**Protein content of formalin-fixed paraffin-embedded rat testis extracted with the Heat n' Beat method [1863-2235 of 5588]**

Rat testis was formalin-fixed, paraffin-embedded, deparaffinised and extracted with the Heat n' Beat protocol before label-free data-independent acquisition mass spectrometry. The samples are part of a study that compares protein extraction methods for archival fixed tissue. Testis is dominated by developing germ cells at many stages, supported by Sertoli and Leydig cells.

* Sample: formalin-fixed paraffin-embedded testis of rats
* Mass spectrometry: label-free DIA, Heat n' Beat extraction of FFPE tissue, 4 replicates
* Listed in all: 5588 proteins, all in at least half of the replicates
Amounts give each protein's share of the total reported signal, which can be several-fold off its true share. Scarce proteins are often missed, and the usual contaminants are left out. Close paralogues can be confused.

rank,gene,protein,share (ppm),found_in
1863,Mrps33,Small ribosomal subunit protein mS33,57,4/4
1864,Cherp,,57,4/4
1865,Xrcc1,DNA repair protein XRCC1,57,4/4
1866,Bhmt2,S-methylmethionine--homocysteine S-methyltransferase BHMT2,57,4/4
1867,Trnt1,,57,4/4
1868,Ccdc30,Coiled-coil domain containing 30,57,4/4
1869,Armc12,Armadillo repeat containing 12,57,4/4
1870,Clpp,ATP-dependent Clp protease proteolytic subunit,57,4/4
1871,Arglu1,Arginine and glutamate-rich protein 1,57,4/4
1872,Zng1,Zinc-regulated GTPase metalloprotein activator 1,56,4/4
1873,Nubp2,Cytosolic Fe-S cluster assembly factor NUBP2,56,4/4
1874,Coq3,"Ubiquinone biosynthesis O-methyltransferase, mitochondrial",56,4/4
1875,Emc8,ER membrane protein complex subunit 8,56,4/4
1876,Nfs1,Cysteine desulfurase,56,4/4
1877,Pcca,"Propionyl-CoA carboxylase alpha chain, mitochondrial",56,4/4
1878,Mindy3,Ubiquitin carboxyl-terminal hydrolase MINDY,56,4/4
1879,Lpcat3,Lysophospholipid acyltransferase 5,56,4/4
1880,Urod,Uroporphyrinogen decarboxylase,56,4/4
1881,Wbp11,WW domain-binding protein 11,56,4/4
1882,Mcat,Malonyl-CoA-acyl carrier protein transacylase,56,4/4
1883,Krt19,"Keratin, type I cytoskeletal 19",56,4/4
1884,Tom1l2,Target of myb1 like 2 membrane trafficking protein,56,4/4
1885,G3bp2,,56,4/4
1886,Prep,Prolyl endopeptidase,56,4/4
1887,Acad11,Acyl-CoA dehydrogenase family member 11,56,4/4
1888,Usp9y,ubiquitinyl hydrolase 1,56,4/4
1889,Sp100,SP100 nuclear antigen,56,4/4
1890,Ndufa10,"NADH dehydrogenase [ubiquinone] 1 alpha subcomplex subunit 10, mitochondrial",56,4/4
1891,Jpt2l1,Jupiter microtubule associated homolog 2 like 1,56,4/4
1892,Tpd52l2,Tumor protein D54,56,4/4
1893,Saxo4,Stabilizer of axonemal microtubules 4,56,4/4
1894,Dpcd,Protein DPCD,56,4/4
1895,Actl11,Actin-like 11,56,4/4
1896,Cst8,Cystatin-8,56,4/4
1897,Ddx42,ATP-dependent RNA helicase DDX42,56,4/4
1898,Asf1a,Anti-silencing function 1A histone chaperone,56,4/4
1899,Eif3h,Eukaryotic translation initiation factor 3 subunit H,56,4/4
1900,Stx7,Syntaxin-7,56,4/4
1901,Stk11,Serine/threonine-protein kinase STK11,56,4/4
1902,Rabep2,Rab GTPase-binding effector protein 2,56,4/4
1903,Ube4a,Ubiquitin conjugation factor E4 A,56,4/4
1904,Cul9,Cullin-9,55,4/4
1905,Sf1,Splicing factor 1,55,4/4
1906,Cluh,Clustered mitochondria protein homolog,55,4/4
1907,Lama5,Laminin subunit alpha-5,55,4/4
1908,Snrnp40,U5 small nuclear ribonucleoprotein 40 kDa protein,55,4/4
1909,Agfg1,Arf-GAP domain and FG repeat-containing protein 1,55,4/4
1910,Uqcrq,Cytochrome b-c1 complex subunit 8,55,4/4
1911,Kpna6,Importin subunit alpha,55,4/4
1912,Capns1,Calpain small subunit 1,55,4/4
1913,Mtfr2,,55,4/4
1914,Chdh,"Choline dehydrogenase, mitochondrial",55,4/4
1915,Ggact,Gamma-glutamylaminecyclotransferase,55,4/4
1916,Tm9sf4,Transmembrane 9 superfamily member 4,55,4/4
1917,Mapt,Microtubule-associated protein,55,2/4
1918,Dync1li1,Cytoplasmic dynein 1 light intermediate chain 1,55,4/4
1919,Acss1,Acetyl-coenzyme A synthetase,55,4/4
1920,AABR07021465.2,,55,4/4
1921,Spata19,"Spermatogenesis-associated protein 19, mitochondrial",55,4/4
1922,Fbxo30,F-box only protein 30,54,4/4
1923,Cul1,Cullin-1,54,4/4
1924,P4ha1,Prolyl 4-hydroxylase subunit alpha-1,54,4/4
1925,Capg,Macrophage-capping protein,54,4/4
1926,Pxn,Paxillin,54,4/4
1927,Maged1,Melanoma-associated antigen D1,54,4/4
1928,Snap23,Synaptosomal-associated protein 23,54,4/4
1929,Pacs1,Phosphofurin acidic cluster sorting protein 1,54,4/4
1930,Retreg2,Reticulophagy regulator 2,54,4/4
1931,Tsfm,"Elongation factor Ts, mitochondrial",54,4/4
1932,Acsf2,"Medium-chain acyl-CoA ligase ACSF2, mitochondrial",54,4/4
1933,Timm13,Mitochondrial import inner membrane translocase subunit Tim13,54,4/4
1934,Anp32e,Acidic leucine-rich nuclear phosphoprotein 32 family member E,54,4/4
1935,Acrv1,,54,4/4
1936,Nck1,Cytoplasmic protein,54,4/4
1937,Raver1,Ribonucleoprotein PTB-binding 1,54,4/4
1938,Rab8a,Ras-related protein Rab-8A,54,4/4
1939,Smap2,,54,4/4
1940,Stx18,Syntaxin-18,54,4/4
1941,Srp14,Signal recognition particle 14 kDa protein,54,4/4
1942,Polr1c,,54,4/4
1943,Apoa4,Apolipoprotein A-IV,54,4/4
1944,Klhl10,Kelch-like protein 10,54,4/4
1945,U2surp,U2 snRNP-associated SURP domain containing,54,4/4
1946,Atad1,Outer mitochondrial transmembrane helix translocase,53,4/4
1947,Abcf3,ATP-binding cassette sub-family F member 3,53,4/4
1948,Cotl1,Coactosin-like protein,53,4/4
1949,Tpp1,Tripeptidyl-peptidase 1,53,4/4
1950,Gdpd1,Lysophospholipase D GDPD1,53,4/4
1951,Dnaaf2,Protein kintoun,53,4/4
1952,Snx6,Sorting nexin,53,4/4
1953,Ift70a2,Intraflagellar transport protein 70A2,53,4/4
1954,Anxa1,Annexin A1,53,4/4
1955,Ankrd28,Serine/threonine-protein phosphatase 6 regulatory ankyrin repeat subunit A,53,4/4
1956,Vwa5a,von Willebrand factor A domain containing 5A,53,4/4
1957,Col3a1,Collagen alpha-1(III) chain,53,4/4
1958,Rbm17,Splicing factor 45,53,4/4
1959,Xdh,Xanthine dehydrogenase/oxidase,53,4/4
1960,Lyar,Cell growth-regulating nucleolar protein,53,4/4
1961,Fank1,Fibronectin type 3 and ankyrin repeat domains 1 protein,53,4/4
1962,Sort1,Sortilin,53,4/4
1963,Lhpp,Phospholysine phosphohistidine inorganic pyrophosphate phosphatase,53,4/4
1964,Rnf7,,53,4/4
1965,Ncstn,Nicastrin,53,4/4
1966,Acads,"Short-chain specific acyl-CoA dehydrogenase, mitochondrial",53,4/4
1967,A1m,Alpha-1-macroglobulin,53,4/4
1968,Lsm4,,53,4/4
1969,Nudt5,ADP-sugar pyrophosphatase,53,4/4
1970,Camk2a,Calcium/calmodulin-dependent protein kinase II alpha,53,4/4
1971,Wdr35,WD repeat-containing protein 35,53,4/4
1972,Plbd1,Phospholipase B-like 1,53,4/4
1973,Ctdp1,RNA polymerase II subunit A C-terminal domain phosphatase,53,4/4
1974,Igh-1a,Ig gamma-2B chain C region,53,4/4
1975,Gphn,Gephyrin,52,4/4
1976,Nup85,Nuclear pore complex protein Nup85,52,4/4
1977,Aplp2,Amyloid beta precursor like protein 2,52,4/4
1978,Polr2a,DNA-directed RNA polymerase subunit,52,4/4
1979,Sh3kbp1,SH3 domain-containing kinase-binding protein 1,52,4/4
1980,Man2a2,Alpha-mannosidase,52,4/4
1981,Myo7a,Myosin VIIA,52,4/4
1982,Ift122,Intraflagellar transport protein 122 homolog,52,4/4
1983,Ift56,Intraflagellar transport protein 56,52,4/4
1984,Afdn,Afadin,52,4/4
1985,Rpgr,X-linked retinitis pigmentosa GTPase regulator,52,4/4
1986,Ppp2r5e,Serine/threonine-protein phosphatase 2A 56 kDa regulatory subunit,52,4/4
1987,Kgd4,Alpha-ketoglutarate dehydrogenase subunit 4,52,4/4
1988,Syce1l,Synaptonemal complex central element protein 1-like,52,4/4
1989,Mat2b,Methionine adenosyltransferase 2 subunit beta,52,4/4
1990,Uba6,Ubiquitin-like modifier-activating enzyme 6,52,4/4
1991,Mccc1,"Methylcrotonoyl-CoA carboxylase subunit alpha, mitochondrial",52,4/4
1992,Map7,Microtubule-associated protein 7,52,4/4
1993,Man2c1,Alpha-mannosidase 2C1,52,4/4
1994,Btaf1,B-TFIID TATA-box binding protein associated factor 1,52,4/4
1995,Srp68,Signal recognition particle subunit SRP68,52,4/4
1996,Rap1a,small monomeric GTPase,52,4/4
1997,Sacm1l,Phosphatidylinositol-3-phosphatase SAC1,52,4/4
1998,Nudt16l1,Tudor-interacting repair regulator protein,52,4/4
1999,Spag1,Sperm-associated antigen 1,52,4/4
2000,Hip1,Huntingtin-interacting protein 1,52,4/4
2001,Prss21,Serine protease 21,52,4/4
2002,Cab39,Calcium binding protein 39,52,4/4
2003,Ndufa7,NADH dehydrogenase [ubiquinone] 1 alpha subcomplex subunit 7,52,4/4
2004,Pbdc1,Polysaccharide biosynthesis domain containing 1,52,4/4
2005,Zw10,Centromere/kinetochore protein zw10 homolog,52,4/4
2006,Rab21,Ras-related protein Rab-21,52,4/4
2007,Ttc21b,Tetratricopeptide repeat protein 21B,52,4/4
2008,Oplah,5-oxoprolinase (ATP-hydrolysing),52,4/4
2009,L2hgdh,,52,4/4
2010,Fga,Fibrinogen alpha chain,52,4/4
2011,Atp13a1,Endoplasmic reticulum transmembrane helix translocase,51,4/4
2012,Gnpnat1,,51,4/4
2013,Pald1,Paladin,51,4/4
2014,Myl6bl1,Myosin light chain 6B like 1,51,4/4
2015,Vps4a,vesicle-fusing ATPase,51,4/4
2016,ENSRNOG00000066942,,51,4/4
2017,Pdlim1,PDZ and LIM domain protein 1,51,4/4
2018,Gmppb,,51,4/4
2019,Dnajb6,,51,4/4
2020,Calr3,Calreticulin,51,4/4
2021,Nme4,,51,4/4
2022,Snx5,Sorting nexin-5,51,4/4
2023,Smpx,Small muscular protein,51,4/4
2024,Ctnnbl1,Beta-catenin-like protein 1,51,4/4
2025,Ppp6c,Serine/threonine-protein phosphatase 6 catalytic subunit,51,4/4
2026,Ppil3,Peptidyl-prolyl cis-trans isomerase-like 3,51,4/4
2027,Acss2,Propionate--CoA ligase,51,4/4
2028,Hsdl2,Hydroxysteroid dehydrogenase-like protein 2,51,4/4
2029,Memo1,Protein MEMO1,51,4/4
2030,Mia3,MIA SH3 domain ER export factor 3,51,4/4
2031,Ampd3,AMP deaminase,51,4/4
2032,Npepl1,Aminopeptidase-like 1,51,4/4
2033,Zfr,Zinc finger RNA-binding protein,51,4/4
2034,Tbc1d21,TBC1 domain family member 21,51,4/4
2035,Fkbp10,peptidylprolyl isomerase,51,4/4
2036,Letm1,Mitochondrial proton/calcium exchanger protein,51,4/4
2037,Zpr1,Zinc finger protein ZPR1,51,4/4
2038,Ndufa3,NADH dehydrogenase [ubiquinone] 1 alpha subcomplex subunit 3,51,4/4
2039,Aarsd1,Alanyl-tRNA editing protein Aarsd1,51,4/4
2040,Hexa,Beta-hexosaminidase subunit alpha,51,4/4
2041,Tekt4,Tektin-4,51,4/4
2042,Lrp2,Low-density lipoprotein receptor-related protein 2,51,4/4
2043,Pfkm,ATP-dependent 6-phosphofructokinase,51,4/4
2044,Bax,Apoptosis regulator BAX,51,4/4
2045,Nmral1,NmrA-like family domain-containing protein 1,50,4/4
2046,Rras2,RAS related 2,50,4/4
2047,Skic8,Superkiller complex protein 8,50,4/4
2048,Nras,GTPase NRas,50,4/4
2049,Mrps23,Small ribosomal subunit protein mS23,50,4/4
2050,Naa50,N-alpha-acetyltransferase 50,50,4/4
2051,Dnaja3,"DnaJ homolog subfamily A member 3, mitochondrial",50,4/4
2052,Zc3h15,Zinc finger CCCH domain-containing protein 15,50,4/4
2053,Kif2b,Kinesin-like protein KIF2B,50,4/4
2054,Col4a1,Collagen type IV alpha 1 chain,50,4/4
2055,Ctbp1,C-terminal-binding protein 1,50,4/4
2056,Msto1,Protein misato homolog 1,50,4/4
2057,Kras,GTPase KRas,50,4/4
2058,Wdr37,WD repeat-containing protein 37,50,4/4
2059,Otub2,ubiquitinyl hydrolase 1,50,4/4
2060,Ap1g1,AP-1 complex subunit gamma,50,4/4
2061,Cox6b2,Cytochrome c oxidase subunit 6B2,50,4/4
2062,Lipe,Hormone-sensitive lipase,50,4/4
2063,Pdxp,Chronophin,50,4/4
2064,Hexb,Beta-hexosaminidase subunit beta,50,4/4
2065,Prpf40a,Pre-mRNA-processing factor 40 homolog A,50,4/4
2066,Tubb6,,50,4/4
2067,Fscb,Fibrous sheath CABYR-binding protein,50,4/4
2068,Naa11,N-alpha-acetyltransferase 11,50,4/4
2069,Usp9x,ubiquitinyl hydrolase 1,50,4/4
2070,Eml2,EMAP like 2,50,4/4
2071,Cbl,E3 ubiquitin-protein ligase CBL,50,4/4
2072,Cul4a,,50,4/4
2073,Crk,Adapter molecule crk,50,4/4
2074,Mgam,Maltase-glucoamylase 2,50,2/4
2075,Hsph1,Heat shock protein 105 kDa,50,4/4
2076,Scpep1,Retinoid-inducible serine carboxypeptidase,50,4/4
2077,Pfdn6,Prefoldin subunit 6,49,4/4
2078,Elp2,Elongator complex protein 2,49,4/4
2079,Pex3,Peroxisomal biogenesis factor 3,49,4/4
2080,Ctnna1,Catenin alpha-1,49,4/4
2081,Tulp2,,49,4/4
2082,Wdr5,WD repeat-containing protein 5,49,4/4
2083,Rab31,Ras-related protein Rab-31,49,4/4
2084,Eif3m,Eukaryotic translation initiation factor 3 subunit M,49,4/4
2085,Cpsf3,Cleavage and polyadenylation specific factor 3,49,4/4
2086,Comt,Catechol O-methyltransferase,49,4/4
2087,Arpc5l,Actin-related protein 2/3 complex subunit 5-like protein,49,4/4
2088,Sorbs3,,49,4/4
2089,Vtn,Aa1018,49,4/4
2090,Lsm6,U6 snRNA-associated Sm-like protein LSm6,49,4/4
2091,Ppa1,inorganic diphosphatase,49,4/4
2092,Eny2,Transcription and mRNA export factor ENY2,49,4/4
2093,Ppp2r2a,Serine/threonine-protein phosphatase 2A 55 kDa regulatory subunit B alpha isoform,49,4/4
2094,Rufy3,RUN and FYVE domain containing 3,49,4/4
2095,Rab8b,Ras-related protein Rab-8B,49,4/4
2096,Cimap1a,Ciliary microtubule associated protein 1A,49,4/4
2097,Smu1,WD40 repeat-containing protein SMU1,49,4/4
2098,Eno2,Gamma-enolase,49,4/4
2099,Exosc4,Exosome complex component RRP41,49,4/4
2100,Sbno1,Protein strawberry notch homolog 1,49,4/4
2101,Ctsl,Procathepsin L,49,4/4
2102,Rdx,Radixin,49,4/4
2103,Ptk2,Focal adhesion kinase 1,49,4/4
2104,Echdc1,Ethylmalonyl-CoA decarboxylase,49,4/4
2105,Atp6v0d1,V-type proton ATPase subunit,49,4/4
2106,Tsg101,Tumor susceptibility gene 101 protein,49,4/4
2107,Hmgcs1,"Hydroxymethylglutaryl-CoA synthase, cytoplasmic",48,4/4
2108,Cul2,Cullin 2,48,4/4
2109,Atp1a2,Sodium/potassium-transporting ATPase subunit alpha-2,48,4/4
2110,Ddx19a,RNA helicase,48,4/4
2111,AABR07056556.1,,48,4/4
2112,Lrpap1,Alpha-2-macroglobulin receptor-associated protein,48,4/4
2113,Galm,Galactose mutarotase,48,4/4
2114,Tmprss12,Transmembrane serine protease 12,48,4/4
2115,Hrg,Histidine-rich glycoprotein,48,4/4
2116,Rab3gap1,Rab3 GTPase-activating protein catalytic subunit,48,4/4
2117,Nop58,Nucleolar protein 58,48,4/4
2118,Ube2o,(E3-independent) E2 ubiquitin-conjugating enzyme,48,4/4
2119,Fam78a,"Family with sequence similarity 78, member A",48,4/4
2120,Thrap3,Thyroid hormone receptor-associated protein 3,48,4/4
2121,Adsl,Adenylosuccinate lyase,48,4/4
2122,Wipi2,WD repeat domain phosphoinositide-interacting protein 2,48,4/4
2123,Cdh2,Cadherin-2,48,4/4
2124,Lamb1,Laminin subunit beta-1,48,4/4
2125,Eif2b4,Translation initiation factor eIF2B subunit delta,48,4/4
2126,Mrpl38,Large ribosomal subunit protein mL38,48,4/4
2127,Elp1,Elongator complex protein 1,48,4/4
2128,Gatm,"Glycine amidinotransferase, mitochondrial",48,4/4
2129,Stard10,StAR-related lipid transfer domain containing 10,48,4/4
2130,Mri1,Methylthioribose-1-phosphate isomerase,47,4/4
2131,Actrt3,Actin-related protein T3,47,4/4
2132,Carmil1,Capping protein regulator and myosin 1 linker 1,47,4/4
2133,Gpc4,Glypican 4,47,4/4
2134,Mrpl58,Large ribosomal subunit protein mL62,47,4/4
2135,Cfap161,Cilia and flagella associated protein 161,47,4/4
2136,Mthfd1l,"Monofunctional C1-tetrahydrofolate synthase, mitochondrial",47,4/4
2137,Clic6,Chloride intracellular channel protein 6,47,4/4
2138,Syngr4,Synaptogyrin,47,4/4
2139,Lcmt1,[phosphatase 2A protein]-leucine-carboxy methyltransferase,47,4/4
2140,Top2b,DNA topoisomerase 2,47,4/4
2141,Rpap3,RNA polymerase II-associated protein 3,47,4/4
2142,Dynlt3,Dynein light chain Tctex-type 3,47,4/4
2143,Psme4,Proteasome activator complex subunit 4,47,4/4
2144,Rbm5,RNA-binding protein 5,47,4/4
2145,Get4,Sad1 and UNC84 domain containing 1,47,4/4
2146,Bpgm,Phosphoglycerate mutase,47,4/4
2147,Oga,Protein O-GlcNAcase,47,4/4
2148,Golga4,Golgin subfamily A member 4,47,4/4
2149,Cetn1,,47,4/4
2150,Dhfr,Dihydrofolate reductase,47,4/4
2151,Wdr82,,47,4/4
2152,Mrgbp,MRG domain binding protein,47,4/4
2153,Mrpl45,Large ribosomal subunit protein mL45,47,4/4
2154,Dnajc2,DnaJ homolog subfamily C member 2,47,4/4
2155,Ppip5k2,Inositol hexakisphosphate and diphosphoinositol-pentakisphosphate kinase,47,4/4
2156,Eif2a,Eukaryotic translation initiation factor 2A,47,4/4
2157,Pdpr,"Pyruvate dehydrogenase phosphatase regulatory subunit, mitochondrial",46,4/4
2158,Pih1d1,PIH1 domain-containing protein 1,46,4/4
2159,Cmc1,C-x(9)-C motif containing 1,46,4/4
2160,Gna11,Guanine nucleotide-binding protein subunit alpha-11,46,4/4
2161,Ift74,Intraflagellar transport 74,46,4/4
2162,Pym1,"PYM homolog 1, exon junction complex associated factor",46,4/4
2163,Pkib,cAMP-dependent protein kinase inhibitor beta,46,4/4
2164,Mthfs,5-formyltetrahydrofolate cyclo-ligase,46,4/4
2165,Dcaf8,DDB1- and CUL4-associated factor 8,46,4/4
2166,Lypla2,Acyl-protein thioesterase 2,46,4/4
2167,Clpb,ClpB family mitochondrial disaggregase,46,4/4
2168,Dad1,Dolichyl-diphosphooligosaccharide--protein glycosyltransferase subunit DAD1,46,4/4
2169,Calb2,Calretinin,46,4/4
2170,Enoph1,Enolase-phosphatase E1,46,4/4
2171,Ndufa4,,46,4/4
2172,Flnc,Filamin-C,46,4/4
2173,Smarca4,SWI/SNF-related matrix-associated actin-dependent regulator of chromatin subfamily A member 4,46,4/4
2174,Pcnp,PEST proteolytic signal-containing nuclear protein,46,4/4
2175,Paip2,Polyadenylate-binding protein-interacting protein 2,46,4/4
2176,Radil,Rap associating with DIL domain,46,4/4
2177,Ndufs6l1,,46,4/4
2178,ENSRNOG00000068816,Large ribosomal subunit protein mL50,46,4/4
2179,Ttbk1,non-specific serine/threonine protein kinase,46,4/4
2180,Top1,DNA topoisomerase 1,46,4/4
2181,Ndrg1,Protein NDRG1,46,4/4
2182,Knstrn,Small kinetochore-associated protein,46,4/4
2183,Ak1,Adenylate kinase isoenzyme 1,46,4/4
2184,Col16a1,Collagen alpha-1(XVI) chain,46,4/4
2185,Angel1,Protein angel homolog 1,45,4/4
2186,Xrn2,5'-3' exoribonuclease,45,4/4
2187,Mlf1,,45,4/4
2188,Smarcc2,,45,4/4
2189,Tmod3,Tropomodulin 3,45,4/4
2190,Npc2,NPC intracellular cholesterol transporter 2,45,4/4
2191,Lin7a,Protein lin-7 homolog A,45,4/4
2192,Txndc5,protein disulfide-isomerase,45,4/4
2193,Brox,BRO1 domain-containing protein BROX,45,4/4
2194,Dkc1,H/ACA ribonucleoprotein complex subunit DKC1,45,4/4
2195,Rbmy1j,RBMY,45,4/4
2196,Srp72,Signal recognition particle subunit SRP72,45,4/4
2197,Siae,Sialate O-acetylesterase,45,4/4
2198,Golga5,Golgin subfamily A member 5,45,4/4
2199,Exosc5,Exosome component 5,45,4/4
2200,Usp39,Ubiquitin carboxyl-terminal hydrolase 39,45,4/4
2201,Gbe1,"1,4-alpha-glucan branching enzyme",45,4/4
2202,Kif2c,Kinesin-like protein KIF2C,45,4/4
2203,Crip1,Cysteine-rich protein 1,45,4/4
2204,Lin7c,Protein lin-7 homolog C,45,4/4
2205,G6pdx,Glucose-6-phosphate 1-dehydrogenase,45,4/4
2206,Ppp3r2,Calcineurin subunit B type 2,45,4/4
2207,Glb1,Beta-galactosidase,45,4/4
2208,Eps15,Epidermal growth factor receptor pathway substrate 15,45,4/4
2209,Traf2,TNF receptor-associated factor,45,4/4
2210,Inppl1,"Phosphatidylinositol 3,4,5-trisphosphate 5-phosphatase 2",45,4/4
2211,Fcgrt,IgG receptor FcRn large subunit p51,45,4/4
2212,Mecr,"Enoyl-[acyl-carrier-protein] reductase, mitochondrial",45,4/4
2213,Dbt,,45,4/4
2214,Ndufa5,NADH dehydrogenase [ubiquinone] 1 alpha subcomplex subunit 5,45,4/4
2215,Abcf2,ATP binding cassette subfamily F member 2,44,4/4
2216,Plrg1,Pleiotropic regulator 1,44,4/4
2217,Ddrgk1,DDRGK domain-containing protein 1,44,4/4
2218,Zp3r,Zona pellucida sperm-binding protein 3 receptor,44,4/4
2219,Timm10,Mitochondrial import inner membrane translocase subunit Tim10,44,4/4
2220,Amph,Amphiphysin,44,4/4
2221,Nudt18,8-oxo-dGDP phosphatase NUDT18,44,4/4
2222,Tgfbi,Transforming growth factor-beta-induced protein ig-h3,44,4/4
2223,Vps25,Vacuolar protein-sorting-associated protein 25,44,4/4
2224,Tex2,Testis expressed 2,44,4/4
2225,Mageb6b1,MAGE family member B6B1,44,4/4
2226,Dhx16,Pre-mRNA-splicing factor ATP-dependent RNA helicase DHX16,44,4/4
2227,Pelp1,"Proline-, glutamic acid- and leucine-rich protein 1",44,4/4
2228,Snw1,SNW domain-containing protein 1,44,4/4
2229,Rpa2,Replication protein A 32 kDa subunit,44,4/4
2230,Lrrc40,Leucine rich repeat containing 40,44,4/4
2231,Cdk1,Cyclin-dependent kinase 1,44,4/4
2232,Ank1,Ankyrin 1,44,4/4
2233,Anxa7,,44,4/4
2234,Cnpy3,Protein canopy homolog 3,44,4/4
2235,Sec61b,,44,4/4